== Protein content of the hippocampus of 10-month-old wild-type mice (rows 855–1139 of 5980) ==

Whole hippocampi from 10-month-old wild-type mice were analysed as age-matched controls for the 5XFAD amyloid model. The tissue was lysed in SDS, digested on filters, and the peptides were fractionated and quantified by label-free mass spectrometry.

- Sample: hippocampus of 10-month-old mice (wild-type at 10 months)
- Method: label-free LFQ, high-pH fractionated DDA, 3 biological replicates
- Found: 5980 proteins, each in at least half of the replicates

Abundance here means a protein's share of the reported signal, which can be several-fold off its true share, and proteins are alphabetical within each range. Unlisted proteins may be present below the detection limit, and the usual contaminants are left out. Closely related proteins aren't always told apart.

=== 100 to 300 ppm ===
Abhd12 (Lysophosphatidylserine lipase ABHD12); Ablim1 (Actin-binding LIM protein 1); Ablim2 (Actin-binding LIM protein 2); Acad9 (Complex I assembly factor ACAD9, mitochondrial); Acadvl (Very long-chain specific acyl-CoA dehydrogenase, mitochondrial); Acsf2 (Medium-chain acyl-CoA ligase ACSF2, mitochondrial); Actbl2 (Beta-actin-like protein 2); Actr1b (Beta-centractin); Actr3b (Actin-related protein 3B); Adam23 (Disintegrin and metalloproteinase domain-containing protein 23); Adcy9 (Adenylate cyclase type 9); Adh5 (Alcohol dehydrogenase class-3); Agap1 (Arf-GAP with GTPase, ANK repeat and PH domain-containing protein 1); Agap3 (Arf-GAP with GTPase, ANK repeat and PH domain-containing protein 3); Agl (Glycogen debranching enzyme); Ahcyl2 (Putative adenosylhomocysteinase 3); Ahsa1 (Activator of 90 kDa heat shock protein ATPase homolog 1); Ak3 (GTP:AMP phosphotransferase AK3, mitochondrial).
Ak4 (Adenylate kinase 4, mitochondrial); Akap5 (A-kinase anchor protein 5); Alg2 (Alpha-1,3/1,6-mannosyltransferase ALG2); Ap1g1 (AP-1 complex subunit gamma-1); Aqp4 (Aquaporin-4); Arf5 (ADP-ribosylation factor 5); Arfgap1 (ADP-ribosylation factor GTPase-activating protein 1); Arhgap1 (Rho GTPase-activating protein 1); Arpc5l (Actin-related protein 2/3 complex subunit 5-like protein); Ass1 (Argininosuccinate synthase); Atic (Bifunctional purine biosynthesis protein ATIC); Atp1b3 (Sodium/potassium-transporting ATPase subunit beta-3); Atp5mj (ATP synthase F(0) complex subunit j, mitochondrial); Atp5mk (ATP synthase F(0) complex subunit k, mitochondrial); Atp5pf (ATP synthase peripheral stalk subunit F6, mitochondrial); Atp6ap1 (V-type proton ATPase subunit S1); Atp6v1f (V-type proton ATPase subunit F); Brsk1 (Serine/threonine-protein kinase BRSK1).
C2cd2l (Phospholipid transfer protein C2CD2L); Cab39 (Calcium-binding protein 39); Cacna2d3 (Voltage-dependent calcium channel subunit alpha-2/delta-3); Cadm1 (Cell adhesion molecule 1); Calb1 (Calbindin); Camk2g (Calcium/calmodulin-dependent protein kinase type II subunit gamma); Capn2 (Calpain-2 catalytic subunit); Cask (Peripheral plasma membrane protein CASK); Cd47 (Leukocyte surface antigen CD47); Cd9 (CD9 antigen); Cds2 (Phosphatidate cytidylyltransferase 2); Celf2 (CUGBP Elav-like family member 2); Cfl2 (Cofilin-2); Chchd3 (MICOS complex subunit Mic19); Chl1 (Neural cell adhesion molecule L1-like protein); Chordc1 (Cysteine and histidine-rich domain-containing protein 1); Clic4 (Chloride intracellular channel protein 4); Clip1 (CAP-GLY domain containing linker protein 1).
Col6a3 (Collagen alpha-3(VI) chain); Copa (Coatomer subunit alpha); Cops2 (COP9 signalosome complex subunit 2); Cops3 (COP9 signalosome complex subunit 3); Coro1b (Coronin-1B); Csnk2a2 (Casein kinase II subunit alpha'); Csnk2b (Casein kinase II subunit beta); Ctsb (Cathepsin B); Cyfip1 (Cytoplasmic FMR1-interacting protein 1); Cyria (CYFIP-related Rac1 interactor A); Dbnl (Drebrin-like protein); Dgkb (Diacylglycerol kinase beta); Dgkg (Diacylglycerol kinase gamma); Dlg1 (Disks large homolog 1); Dlgap1 (Disks large-associated protein 1); Dnaja1 (DnaJ homolog subfamily A member 1); Dnm3 (Dynamin-3); Dpp10 (Inactive dipeptidyl peptidase 10).
Eea1 (Early endosome antigen 1); Eef1d (Elongation factor 1-delta); Eif2s3x (Eukaryotic translation initiation factor 2 subunit 3, X-linked); Eif4b (Eukaryotic translation initiation factor 4B); Eif4h (Eukaryotic translation initiation factor 4H); Eif5a (Eukaryotic translation initiation factor 5A-1); Elob (Elongin-B); Endod1 (Endonuclease domain-containing 1 protein); Eps15l1 (Epidermal growth factor receptor substrate 15-like 1); Fabp3 (Fatty acid-binding protein, heart); Farp1 (FERM, ARHGEF and pleckstrin domain-containing protein 1); Farsa (Phenylalanine--tRNA ligase alpha subunit); Farsb (Phenylalanine--tRNA ligase beta subunit); Flot2 (Flotillin-2); G3bp2 (Ras GTPase-activating protein-binding protein 2); Gars1 (Glycine--tRNA ligase); Gdap1 (Ganglioside-induced differentiation-associated protein 1); Gdap1l1 (Ganglioside-induced differentiation-associated protein 1-like 1).
Gk (Glycerol kinase); Gltp (Glycolipid transfer protein); Gmfb (Glia maturation factor beta); Gmps (GMP synthase [glutamine-hydrolyzing]); Gna13 (Guanine nucleotide-binding protein subunit alpha-13); Gpc1 (Glypican-1); Grhpr (Glyoxylate reductase/hydroxypyruvate reductase); Gria3 (Glutamate receptor); Grm3 (Metabotropic glutamate receptor 3); Gsn (Gelsolin); H1-3 (Histone H1.3); Hacd3 (Very-long-chain (3R)-3-hydroxyacyl-CoA dehydratase 3); Hapln4 (Hyaluronan and proteoglycan link protein 4); Hdac1 (Histone deacetylase 1); Hepacam (Hepatic and glial cell adhesion molecule); Hexb (Beta-hexosaminidase subunit beta); Hnrnpf (Heterogeneous nuclear ribonucleoprotein F); Hnrnpul2 (Heterogeneous nuclear ribonucleoprotein U-like protein 2).
Hp1bp3 (Heterochromatin protein 1-binding protein 3); Hsd17b12 (Very-long-chain 3-oxoacyl-CoA reductase); Hsd17b4 (Peroxisomal multifunctional enzyme type 2); Hspa1a (Heat shock 70 kDa protein 1A); Htt (Huntingtin); Huwe1 (E3 ubiquitin-protein ligase HUWE1); Inpp4a (Inositol polyphosphate-4-phosphatase type I A); Itsn1 (Intersectin-1); Kgd4 (Alpha-ketoglutarate dehydrogenase component 4); Khsrp (Far upstream element-binding protein 2); Kiaa0513 (Uncharacterized protein KIAA0513); Kif1a (Kinesin-like protein); Klc1 (Kinesin light chain 1); Lamb2 (Laminin subunit beta-2); Lamc1 (Laminin subunit gamma-1); Lin7a (Protein lin-7 homolog A); Lingo1 (Leucine-rich repeat and immunoglobulin-like domain-containing nogo receptor-interacting protein 1); Lmnb2 (Lamin-B2).
Lonp1 (Lon protease homolog, mitochondrial); Lxn (Latexin); Maoa (Amine oxidase [flavin-containing] A); Map2k4 (Dual specificity mitogen-activated protein kinase kinase 4); Mapk10 (Mitogen-activated protein kinase 10); Mapk3 (Mitogen-activated protein kinase 3); Mapre1 (Microtubule-associated protein RP/EB family member 1); Mcu (Calcium uniporter protein, mitochondrial); Me1 (Malic enzyme); Me3 (NADP-dependent malic enzyme, mitochondrial); Mgst3 (Glutathione S-transferase 3, mitochondrial); Micos13 (MICOS complex subunit MIC13); Mink1 (Misshapen-like kinase 1); Mpc2 (Mitochondrial pyruvate carrier 2); Mpst (3-mercaptopyruvate sulfurtransferase); Mtch1 (Mitochondrial carrier homolog 1); Mtcl3 (Microtubule cross-linking factor 3); Mthfd1l (Monofunctional C1-tetrahydrofolate synthase, mitochondrial).
Mtnd5 (NADH-ubiquinone oxidoreductase chain 5); Myl12a (Myosin, light chain 12A, regulatory, non-sarcomeric); Myo1d (Unconventional myosin-Id); Nars1 (Asparagine--tRNA ligase, cytoplasmic); Ncald (Neurocalcin-delta); Ncam2 (Neural cell adhesion molecule 2); Ndrg1 (Protein NDRG1); Ndrg3 (Protein NDRG3); Ndrg4 (Protein NDRG4); Ndufa11 (NADH dehydrogenase [ubiquinone] 1 alpha subcomplex subunit 11); Ndufa5 (NADH dehydrogenase [ubiquinone] 1 alpha subcomplex subunit 5); Ndufb11 (NADH dehydrogenase [ubiquinone] 1 beta subcomplex subunit 11, mitochondrial); Ndufb3 (NADH dehydrogenase [ubiquinone] 1 beta subcomplex subunit 3); Ndufb4 (NADH dehydrogenase [ubiquinone] 1 beta subcomplex subunit 4); Ndufb6 (NADH dehydrogenase [ubiquinone] 1 beta subcomplex subunit 6); Ndufb7 (NADH dehydrogenase [ubiquinone] 1 beta subcomplex subunit 7); Ndufb8 (NADH dehydrogenase [ubiquinone] 1 beta subcomplex subunit 8, mitochondrial); Ndufs6 (NADH dehydrogenase [ubiquinone] iron-sulfur protein 6, mitochondrial).
Nf1 (Neurofibromin); Nnt (NAD(P) transhydrogenase, mitochondrial); Nptx1 (Neuronal pentraxin-1); Nrgn (Neurogranin); Oat (Ornithine aminotransferase, mitochondrial); Pa2g4 (Proliferation-associated protein 2G4); Pafah1b2 (Platelet-activating factor acetylhydrolase IB subunit alpha2); Pals2 (Protein PALS2); Pck2 (Phosphoenolpyruvate carboxykinase [GTP], mitochondrial); Pcsk1n (ProSAAS); Pde1a (Dual specificity calcium/calmodulin-dependent 3',5'-cyclic nucleotide phosphodiesterase 1A); Pdia4 (Protein disulfide-isomerase A4); Pdia6 (Protein disulfide-isomerase A6); Pgd (6-phosphogluconate dehydrogenase, decarboxylating); Pgp (Glycerol-3-phosphate phosphatase); Pgrmc1 (Membrane-associated progesterone receptor component 1); Phactr1 (Phosphatase and actin regulator 1); Picalm (Phosphatidylinositol-binding clathrin assembly protein).
Pkp4 (Plakophilin-4); Plpp3 (Phospholipid phosphatase 3); Plppr4 (Phospholipid phosphatase-related protein type 4); Pls3 (Plastin-3); Ppid (Peptidyl-prolyl cis-trans isomerase D); Ppp1cb (Serine/threonine-protein phosphatase PP1-beta catalytic subunit); Ppp2r5e (Serine/threonine-protein phosphatase 2A 56 kDa regulatory subunit epsilon isoform); Ppp5c (Serine/threonine-protein phosphatase 5); Prep (Prolyl endopeptidase); Prkcsh (Glucosidase 2 subunit beta); Prpf8 (Pre-mRNA-processing-splicing factor 8); Prpsap2 (Phosphoribosyl pyrophosphate synthase-associated protein 2); Prxl2a (Peroxiredoxin-like 2A); Psma2 (Proteasome subunit alpha type-2); Psma4 (Proteasome subunit alpha type-4); Psmb4 (Proteasome subunit beta type-4); Psmb6 (Proteasome subunit beta type-6); Psmc1 (26S proteasome regulatory subunit 4).
Psmc2 (26S proteasome regulatory subunit 7); Psmc3 (26S proteasome regulatory subunit 6A); Psmc4 (26S proteasome regulatory subunit 6B); Psmc5 (26S proteasome regulatory subunit 8); Psmd11 (26S proteasome non-ATPase regulatory subunit 11); Psmd13 (26S proteasome non-ATPase regulatory subunit 13); Psmd6 (26S proteasome non-ATPase regulatory subunit 6); Rab18 (Ras-related protein Rab-18); Rab35 (Ras-related protein Rab-35); Rala (Ras-related protein Ral-A); Ralb (Ras-related protein Ral-B); Ralgapb (Ral GTPase-activating protein subunit beta); Rap1a (Ras-related protein Rap-1A); Rap2b (Ras-related protein Rap-2b); Rap2c/Rap2a (Ras-related protein Rap-2c); Relch (RAB11-binding protein RELCH); Rgs7 (Regulator of G-protein signaling 7); Rnh1 (Ribonuclease inhibitor).
Rogdi (Protein rogdi homolog); Rpl10a (Large ribosomal subunit protein uL1); Rpl11 (Large ribosomal subunit protein uL5); Rpl12 (Large ribosomal subunit protein uL11); Rpl13a (Large ribosomal subunit protein uL13); Rpl14 (Large ribosomal subunit protein eL14); Rpl17 (Large ribosomal subunit protein uL22); Rpl18a (Large ribosomal subunit protein eL20); Rpl19 (Large ribosomal subunit protein eL19); Rpl23 (Large ribosomal subunit protein uL14); Rpl27a (Large ribosomal subunit protein uL15); Rpl30 (Large ribosomal subunit protein eL30); Rpl31 (Large ribosomal subunit protein eL31); Rpl35 (Large ribosomal subunit protein uL29); Rpn2 (Dolichyl-diphosphooligosaccharide--protein glycosyltransferase subunit 2); Rps12 (Small ribosomal subunit protein eS12); Rps16 (Small ribosomal subunit protein uS9); Rps19 (Small ribosomal subunit protein eS19).
Rps20 (Small ribosomal subunit protein uS10); Rps26 (Small ribosomal subunit protein eS26); Rps7 (Small ribosomal subunit protein eS7); Rtcb (RNA-splicing ligase RtcB homolog); Sacm1l (Phosphatidylinositol-3-phosphatase SAC1); Sar1a (Small COPII coat GTPase SAR1A); Scai (Protein SCAI); Sdhc (Succinate dehydrogenase cytochrome b560 subunit, mitochondrial); Septin2 (Septin-2); Septin4 (Septin-4); Sfxn1 (Sideroflexin-1); Shank2 (SH3 and multiple ankyrin repeat domains protein 2); Skp1 (S-phase kinase-associated protein 1); Slc2a3 (Solute carrier family 2, facilitated glucose transporter member 3); Slc4a10 (Sodium-driven chloride bicarbonate exchanger); Slc7a14 (Solute carrier family 7 member 14); Snap47 (Synaptosomal-associated protein 47); Snd1 (Staphylococcal nuclease domain-containing protein 1).
Src (Proto-oncogene tyrosine-protein kinase Src); Srgap3 (SLIT-ROBO Rho GTPase activating protein 3); Strap (Serine-threonine kinase receptor-associated protein); Stx12 (Syntaxin-12); Syncrip (Heterogeneous nuclear ribonucleoprotein Q); Synpr (Synaptoporin); Tardbp (TAR DNA-binding protein 43); Tbcb (Tubulin-folding cofactor B); Tceal5 (Transcription elongation factor A protein-like 5); Tecr (Very-long-chain enoyl-CoA reductase); Tnik (Traf2 and NCK-interacting protein kinase); Tom1l2 (TOM1-like protein 2); Trio (Triple functional domain protein); Ttyh1 (Protein tweety homolog 1); Twf2 (Twinfilin-2); Txn (Thioredoxin); Ube2l3 (Ubiquitin-conjugating enzyme E2 L3); Ube2o ((E3-independent) E2 ubiquitin-conjugating enzyme UBE2O).
Ubr4 (E3 ubiquitin-protein ligase UBR4); Uchl3 (Ubiquitin carboxyl-terminal hydrolase isozyme L3); Unc13a (Protein unc-13 homolog A); Vat1 (Synaptic vesicle membrane protein VAT-1 homolog); Vcpip1 (Deubiquitinating protein VCPIP1); Vps13c (Intermembrane lipid transfer protein VPS13C); Vps26b (Vacuolar protein sorting-associated protein 26B); Vps29 (Vacuolar protein sorting-associated protein 29); Wars1 (Tryptophan--tRNA ligase, cytoplasmic); Wdr37 (WD repeat-containing protein 37); Wdr47 (WD repeat-containing protein 47); Wipf3 (WAS/WASL-interacting protein family member 3); Xpo1 (Exportin-1); Ykt6 (Synaptobrevin homolog YKT6); Zfyve19 (Abscission/NoCut checkpoint regulator).